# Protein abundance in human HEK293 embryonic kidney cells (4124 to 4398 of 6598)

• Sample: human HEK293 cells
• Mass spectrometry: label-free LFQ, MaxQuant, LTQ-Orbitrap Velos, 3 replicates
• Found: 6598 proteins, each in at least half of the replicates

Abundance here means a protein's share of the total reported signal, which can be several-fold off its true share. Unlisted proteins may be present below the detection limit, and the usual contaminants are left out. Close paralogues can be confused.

• ALG11 GDP-Man:Man(3)GlcNAc(2)-PP-Dol alpha-1,2-mannosyltransferase; 20 ppm
• ALKBH8 tRNA (carboxymethyluridine(34)-5-O)-methyltransferase ALKBH8; 20 ppm
• SCAMP4 Secretory carrier-associated membrane protein 4; 20 ppm
• CRABP1 Cellular retinoic acid-binding protein 1; 20 ppm
• BRCC3 Lys-63-specific deubiquitinase BRCC36; 20 ppm
• DUS2 tRNA-dihydrouridine(20) synthase [NAD(P)+]-like; 20 ppm
• NGLY1 Peptide-N(4)-(N-acetyl-beta-glucosaminyl)asparagine amidase; 20 ppm
• SCAF11 Protein SCAF11; 20 ppm
• RAMAC RNA guanine-N7 methyltransferase activating subunit; 20 ppm
• ZC3H14 Zinc finger CCCH domain-containing protein 14; 20 ppm
• TEX2 Testis-expressed protein 2; 20 ppm
• HAUS6 HAUS augmin-like complex subunit 6; 20 ppm
• STAT5A Signal transducer and activator of transcription 5A; 20 ppm
• TBC1D2B TBC1 domain family member 2B; 20 ppm
• ACTR6 Actin-related protein 6; 20 ppm
• CRK Adapter molecule crk; 20 ppm
• MAN1A2 Mannosyl-oligosaccharide 1,2-alpha-mannosidase IB; 20 ppm
• RPAP2 Putative RNA polymerase II subunit B1 CTD phosphatase RPAP2; 20 ppm
• RC3H1 Roquin-1; 20 ppm
• CAMKK2 Calcium/calmodulin-dependent protein kinase kinase 2; 20 ppm
• ALKBH2 DNA oxidative demethylase ALKBH2; 20 ppm
• ARRB2 Beta-arrestin-2; 20 ppm
• AGAP3 Arf-GAP with GTPase, ANK repeat and PH domain-containing protein 3; 20 ppm
• LAMTOR3 Ragulator complex protein LAMTOR3; 20 ppm
• BLOC1S1 Biogenesis of lysosome-related organelles complex 1 subunit 1; 20 ppm
• CLCN3 H(+)/Cl(-) exchange transporter 3; 20 ppm
• SMPDL3B Acid sphingomyelinase-like phosphodiesterase 3b; 20 ppm
• MED20 Mediator of RNA polymerase II transcription subunit 20; 20 ppm
• ZC3H13 Zinc finger CCCH domain-containing protein 13; 19 ppm
• RPL22L1 Ribosomal protein eL22-like; 19 ppm
• SPCS3 Signal peptidase complex subunit 3; 19 ppm
• TIMM8B Mitochondrial import inner membrane translocase subunit Tim8 B; 19 ppm
• MTIF2 Translation initiation factor IF-2, mitochondrial; 19 ppm
• TMEM222 Transmembrane protein 222; 19 ppm
• PRKG1 cGMP-dependent protein kinase 1; 19 ppm
• PDF Peptide deformylase, mitochondrial; 19 ppm
• PEX3 Peroxisomal biogenesis factor 3; 19 ppm
• PTMA Prothymosin alpha; 19 ppm
• MRPS11 Small ribosomal subunit protein uS11m; 19 ppm
• LRRC8A Volume-regulated anion channel subunit LRRC8A; 19 ppm
• ENOPH1 Enolase-phosphatase E1; 19 ppm
• PELO Protein pelota homolog; 19 ppm
• SYPL1 Synaptophysin-like protein 1; 19 ppm
• BIRC5 Baculoviral IAP repeat-containing protein 5; 19 ppm
• ENPEP Glutamyl aminopeptidase; 19 ppm
• PRKCB Protein kinase C beta type; 19 ppm
• MVK Mevalonate kinase; 19 ppm
• STAU2 Double-stranded RNA-binding protein Staufen homolog 2; 19 ppm
• RAB22A Ras-related protein Rab-22A; 19 ppm
• BCS1L Mitochondrial chaperone BCS1; 19 ppm
• LSM12 Protein LSM12; 19 ppm
• BIRC2 Baculoviral IAP repeat-containing protein 2; 19 ppm
• CYP4X1 Cytochrome P450 4X1; 19 ppm
• TP53BP2 Apoptosis-stimulating of p53 protein 2; 19 ppm
• ELMO1 Engulfment and cell motility protein 1; 19 ppm
• MANEA Glycoprotein endo-alpha-1,2-mannosidase; 19 ppm
• ASPSCR1 Tether containing UBX domain for GLUT4; 19 ppm
• GOLGA2 Golgin subfamily A member 2; 19 ppm
• CDK5RAP2 CDK5 regulatory subunit-associated protein 2; 19 ppm
• MIB1 E3 ubiquitin-protein ligase MIB1; 19 ppm
• PCCB Propionyl-CoA carboxylase beta chain, mitochondrial; 19 ppm
• FAR1 Fatty acyl-CoA reductase 1; 19 ppm
• ABCB1 ATP-dependent translocase ABCB1; 19 ppm
• LEMD2 LEM domain-containing protein 2; 19 ppm
• TMOD1 Tropomodulin-1; 19 ppm
• C3orf38 Uncharacterized protein C3orf38; 19 ppm
• MED9 Mediator of RNA polymerase II transcription subunit 9; 19 ppm
• SNUPN Snurportin-1; 19 ppm
• PAXIP1 PAX-interacting protein 1; 19 ppm
• ILRUN Protein ILRUN; 19 ppm
• WDR46 WD repeat-containing protein 46; 19 ppm
• KDELR1 ER lumen protein-retaining receptor 1; 19 ppm
• ACSF3 Malonate--CoA ligase ACSF3, mitochondrial; 19 ppm
• UAP1L1 UDP-N-acetylhexosamine pyrophosphorylase-like protein 1; 19 ppm
• NDUFAF1 Complex I intermediate-associated protein 30, mitochondrial; 19 ppm
• TMEM161B Transmembrane protein 161B; 19 ppm
• DNPH1 5-hydroxymethyl-dUMP N-hydrolase; 19 ppm
• TMEM161A Transmembrane protein 161A; 19 ppm
• CENPH Centromere protein H; 19 ppm
• BUB1 Mitotic checkpoint serine/threonine-protein kinase BUB1; 19 ppm
• SORBS3 Vinexin; 19 ppm
• BCKDHB 2-oxoisovalerate dehydrogenase subunit beta, mitochondrial; 19 ppm
• RABL2A/RABL2B Rab-like protein 2A; 19 ppm
• ATP2C1 Calcium-transporting ATPase type 2C member 1; 19 ppm
• MON2 Protein MON2 homolog; 19 ppm
• PYROXD1 Pyridine nucleotide-disulfide oxidoreductase domain-containing protein 1; 19 ppm
• STAT5B Signal transducer and activator of transcription 5B; 18 ppm
• MED17 Mediator of RNA polymerase II transcription subunit 17; 18 ppm
• CSNK1D Casein kinase I isoform delta; 18 ppm
• MCAT Malonyl-CoA-acyl carrier protein transacylase, mitochondrial; 18 ppm
• RAB39B Ras-related protein Rab-39B; 18 ppm
• NAA35 N-alpha-acetyltransferase 35, NatC auxiliary subunit; 18 ppm
• TTC21B Tetratricopeptide repeat protein 21B; 18 ppm
• INTS8 Integrator complex subunit 8; 18 ppm
• POLR1D; 18 ppm
• MEF2D Myocyte-specific enhancer factor 2D; 18 ppm
• UCKL1 Uridine-cytidine kinase-like 1; 18 ppm
• SPRYD7 SPRY domain-containing protein 7; 18 ppm
• DPCD Protein DPCD; 18 ppm
• NCKIPSD NCK-interacting protein with SH3 domain; 18 ppm
• DTX3L E3 ubiquitin-protein ligase DTX3L; 18 ppm
• NOL7 U3 small nucleolar RNA-associated protein NOL7; 18 ppm
• NR2C2AP Nuclear receptor 2C2-associated protein; 18 ppm
• NACC1 Nucleus accumbens-associated protein 1; 18 ppm
• REL Proto-oncogene c-Rel; 18 ppm
• FYTTD1 UAP56-interacting factor; 18 ppm
• TANC1 Protein TANC1; 18 ppm
• ODF2 Outer dense fiber protein 2; 18 ppm
• YTHDC1 YTH domain-containing protein 1; 18 ppm
• DMXL2 DmX-like protein 2; 18 ppm
• TYW5 tRNA wybutosine-synthesizing protein 5; 18 ppm
• DAG1 Dystroglycan 1; 18 ppm
• RPL10 Putative uncharacterized protein RPL10; 18 ppm
• TMEM192 Transmembrane protein 192; 18 ppm
• ABAT 4-aminobutyrate aminotransferase, mitochondrial; 18 ppm
• PARVA Alpha-parvin; 18 ppm
• TRMT61A tRNA (adenine(58)-N(1))-methyltransferase catalytic subunit TRMT61A; 18 ppm
• SPG7 Mitochondrial inner membrane m-AAA protease component paraplegin; 18 ppm
• APBB1 Amyloid beta precursor protein binding family B member 1; 18 ppm
• COMMD2 COMM domain-containing protein 2; 18 ppm
• GSTM2 Glutathione S-transferase Mu 2; 18 ppm
• POLD3 DNA polymerase delta subunit 3; 18 ppm
• BCKDK Branched-chain alpha-ketoacid dehydrogenase kinase; 18 ppm
• RBMX2 RNA-binding motif protein, X-linked 2; 18 ppm
• FKBP7 Peptidyl-prolyl cis-trans isomerase FKBP7; 18 ppm
• ELL RNA polymerase II elongation factor ELL; 18 ppm
• DNMBP Dynamin-binding protein; 18 ppm
• HEATR5A HEAT repeat-containing protein 5A; 18 ppm
• ARHGEF16 Rho guanine nucleotide exchange factor 16; 18 ppm
• GRK6 G protein-coupled receptor kinase 6; 18 ppm
• TXNL4B Thioredoxin-like protein 4B; 18 ppm
• ZBTB21 Zinc finger and BTB domain-containing protein 21; 18 ppm
• TTI2 TELO2-interacting protein 2; 18 ppm
• HOMER1 Homer protein homolog 1; 18 ppm
• ITGA5 Integrin alpha-5; 18 ppm
• BRCA2 Breast cancer type 2 susceptibility protein; 18 ppm
• SLC12A4 Solute carrier family 12 member 4; 18 ppm
• ATP1A3 Sodium/potassium-transporting ATPase subunit alpha-3; 18 ppm
• ZBTB40 Zinc finger and BTB domain-containing protein 40; 18 ppm
• FUT8 Alpha-(1,6)-fucosyltransferase; 18 ppm
• BRD1 Bromodomain-containing protein 1; 18 ppm
• KHDC4 KH homology domain-containing protein 4; 18 ppm
• SKA1 SKA complex subunit 1; 18 ppm
• CIC Protein capicua homolog; 18 ppm
• LPCAT2 Lysophosphatidylcholine acyltransferase 2; 18 ppm
• ATP11B Phospholipid-transporting ATPase IF; 18 ppm
• MRPL52 Large ribosomal subunit protein mL52; 18 ppm
• PRKAA2 5'-AMP-activated protein kinase catalytic subunit alpha-2; 18 ppm
• CDK13 Cyclin-dependent kinase 13; 18 ppm
• TOP3B DNA topoisomerase 3-beta-1; 18 ppm
• TAOK3 Serine/threonine-protein kinase TAO3; 18 ppm
• BIN1 Myc box-dependent-interacting protein 1; 18 ppm
• MAPK12 Mitogen-activated protein kinase 12; 18 ppm
• METTL16 RNA N(6)-adenosine-methyltransferase METTL16; 18 ppm
• DDB2 DNA damage-binding protein 2; 18 ppm
• TXNDC15 Thioredoxin domain-containing protein 15; 18 ppm
• RBM38 RNA-binding protein 38; 18 ppm
• TMED4 Transmembrane emp24 domain-containing protein 4; 18 ppm
• MICAL3 [F-actin]-monooxygenase MICAL3; 18 ppm
• MRPL53 Large ribosomal subunit protein mL53; 18 ppm
• LMO7 LIM domain only protein 7; 18 ppm
• RNF2 E3 ubiquitin-protein ligase RING2; 18 ppm
• TRMT2B tRNA (uracil-5-)-methyltransferase homolog B; 18 ppm
• MOB2 MOB kinase activator 2; 18 ppm
• LIN28B Protein lin-28 homolog B; 18 ppm
• ARHGEF10 Rho guanine nucleotide exchange factor 10; 18 ppm
• TPD52L1 Tumor protein D53; 18 ppm
• CHMP1A Charged multivesicular body protein 1a; 18 ppm
• CIZ1 Cip1-interacting zinc finger protein; 18 ppm
• TFB1M Dimethyladenosine transferase 1, mitochondrial; 18 ppm
• TRIT1 tRNA dimethylallyltransferase; 18 ppm
• HS1BP3 HCLS1-binding protein 3; 17 ppm
• TBC1D8B TBC1 domain family member 8B; 17 ppm
• CPPED1 Serine/threonine-protein phosphatase CPPED1; 17 ppm
• INTS11 Integrator complex subunit 11; 17 ppm
• CNOT10 CCR4-NOT transcription complex subunit 10; 17 ppm
• CCDC117 Coiled-coil domain-containing protein 117; 17 ppm
• TRIP4 Activating signal cointegrator 1; 17 ppm
• DCTD Deoxycytidylate deaminase; 17 ppm
• NUP42 Nucleoporin NUP42; 17 ppm
• ZBTB33 Transcriptional regulator Kaiso; 17 ppm
• QDPR Dihydropteridine reductase; 17 ppm
• RAB11FIP1 Rab11 family-interacting protein 1; 17 ppm
• RRP15 RRP15-like protein; 17 ppm
• RINT1 RAD50-interacting protein 1; 17 ppm
• NSD1 Histone-lysine N-methyltransferase, H3 lysine-36 specific; 17 ppm
• MAGED1 Melanoma-associated antigen D1; 17 ppm
• DDR2 Discoidin domain-containing receptor 2; 17 ppm
• WDR55 WD repeat-containing protein 55; 17 ppm
• ARHGEF10L Rho guanine nucleotide exchange factor 10-like protein; 17 ppm
• TOE1 Target of EGR1 protein 1; 17 ppm
• FMNL2 Formin-like protein 2; 17 ppm
• BICD1 Protein bicaudal D homolog 1; 17 ppm
• GSPT2 Eukaryotic peptide chain release factor GTP-binding subunit ERF3B; 17 ppm
• PTGR2 Prostaglandin reductase 2; 17 ppm
• SNRPE Small nuclear ribonucleoprotein E; 17 ppm
• TBC1D5 TBC1 domain family member 5; 17 ppm
• POMK Protein O-mannose kinase; 17 ppm
• RNF220 E3 ubiquitin-protein ligase RNF220; 17 ppm
• HDDC3 Guanosine-3',5'-bis(diphosphate) 3'-pyrophosphohydrolase MESH1; 17 ppm
• ASPHD2 Aspartate beta-hydroxylase domain-containing protein 2; 17 ppm
• SRFBP1 Serum response factor-binding protein 1; 17 ppm
• YY1 Transcriptional repressor protein YY1; 17 ppm
• CKAP2 Cytoskeleton-associated protein 2; 17 ppm
• MED18 Mediator of RNA polymerase II transcription subunit 18; 17 ppm
• SHPK Sedoheptulokinase; 17 ppm
• MT-CO1 Cytochrome c oxidase subunit 1; 17 ppm
• VPS8 Vacuolar protein sorting-associated protein 8 homolog; 17 ppm
• OCIAD1 OCIA domain-containing protein 1; 17 ppm
• KIDINS220 Kinase D-interacting substrate of 220 kDa; 17 ppm
• NSD2 Histone-lysine N-methyltransferase NSD2; 17 ppm
• PKP2 Plakophilin-2; 17 ppm
• UHRF2 E3 ubiquitin-protein ligase UHRF2; 17 ppm
• TMEM205 Transmembrane protein 205; 17 ppm
• PCNX3 Pecanex-like protein 3; 17 ppm
• TTC33 Tetratricopeptide repeat protein 33; 17 ppm
• FOXK1 Forkhead box protein K1; 17 ppm
• LMF2 Lipase maturation factor 2; 17 ppm
• KIFC1 Kinesin-like protein KIFC1; 17 ppm
• NR3C1 Glucocorticoid receptor; 17 ppm
• AGPAT4 1-acyl-sn-glycerol-3-phosphate acyltransferase delta; 17 ppm
• MADD MAP kinase-activating death domain protein; 17 ppm
• MYL6B Myosin light chain 6B; 17 ppm
• NOCT Nocturnin; 17 ppm
• ALG3 Dol-P-Man:Man(5)GlcNAc(2)-PP-Dol alpha-1,3-mannosyltransferase; 17 ppm
• GCC1 GRIP and coiled-coil domain-containing protein 1; 17 ppm
• BAG4 BAG family molecular chaperone regulator 4; 17 ppm
• ENOSF1 Mitochondrial enolase superfamily member 1; 17 ppm
• METTL8 tRNA N(3)-cytidine methyltransferase METTL8, mitochondrial; 17 ppm
• IFT140 Intraflagellar transport protein 140 homolog; 17 ppm
• PATJ InaD-like protein; 17 ppm
• EMC9 ER membrane protein complex subunit 9; 17 ppm
• DOCK5 Dedicator of cytokinesis protein 5; 17 ppm
• PPP2R5A Serine/threonine-protein phosphatase 2A 56 kDa regulatory subunit alpha isoform; 17 ppm
• RRM2B Ribonucleoside-diphosphate reductase subunit M2 B; 17 ppm
• ECT2 Protein ECT2; 17 ppm
• PHYH Phytanoyl-CoA dioxygenase, peroxisomal; 17 ppm
• SELENOF Selenoprotein F; 17 ppm
• ALKBH3 Alpha-ketoglutarate-dependent dioxygenase alkB homolog 3; 17 ppm
• CRELD2 Protein disulfide isomerase CRELD2; 16 ppm
• CHEK1 Serine/threonine-protein kinase Chk1; 16 ppm
• PLEKHA5 Pleckstrin homology domain-containing family A member 5; 16 ppm
• MIS12 Protein MIS12 homolog; 16 ppm
• DENND10/DENND10P1 DENN domain-containing protein 10; 16 ppm
• SNTB2 Beta-2-syntrophin; 16 ppm
• BRCA1 Breast cancer type 1 susceptibility protein; 16 ppm
• STX8 Syntaxin-8; 16 ppm
• CCM2 Cerebral cavernous malformations 2 protein; 16 ppm
• TGS1 Trimethylguanosine synthase; 16 ppm
• INPP4A Inositol polyphosphate-4-phosphatase type I A; 16 ppm
• TACC2 Transforming acidic coiled-coil-containing protein 2; 16 ppm
• NME3 Nucleoside diphosphate kinase 3; 16 ppm
• RSBN1 Lysine-specific demethylase 9; 16 ppm
• SCFD2 Sec1 family domain-containing protein 2; 16 ppm
• AKAP11 A-kinase anchor protein 11; 16 ppm
• MRPL23 Large ribosomal subunit protein uL23m; 16 ppm
• UQCC1 Ubiquinol-cytochrome c reductase complex assembly factor 1; 16 ppm
• LGALSL Galectin-related protein; 16 ppm
• TSEN34 tRNA-splicing endonuclease subunit Sen34; 16 ppm
• SSX2IP Afadin- and alpha-actinin-binding protein; 16 ppm
• PTPN6 Tyrosine-protein phosphatase non-receptor type 6; 16 ppm
• GID4 Glucose-induced degradation protein 4 homolog; 16 ppm
• CTCF Transcriptional repressor CTCF; 16 ppm
• DEF6 Differentially expressed in FDCP 6 homolog; 16 ppm
• ABL1 Tyrosine-protein kinase ABL1; 16 ppm
• MTERF4 Transcription termination factor 4, mitochondrial; 16 ppm
• VRK2 Serine/threonine-protein kinase VRK2; 16 ppm
• FIRRM FIGNL1-interacting regulator of recombination and mitosis; 16 ppm
• SNAP47 Synaptosomal-associated protein 47; 16 ppm
• METTL15 12S rRNA N(4)-cytidine methyltransferase METTL15; 16 ppm
• TMEM30A Cell cycle control protein 50A; 16 ppm
• ZBTB10 Zinc finger and BTB domain-containing protein 10; 16 ppm
• BRMS1L Breast cancer metastasis-suppressor 1-like protein; 16 ppm
• PARP14 Protein mono-ADP-ribosyltransferase PARP14; 16 ppm
• CTTNBP2NL CTTNBP2 N-terminal-like protein; 16 ppm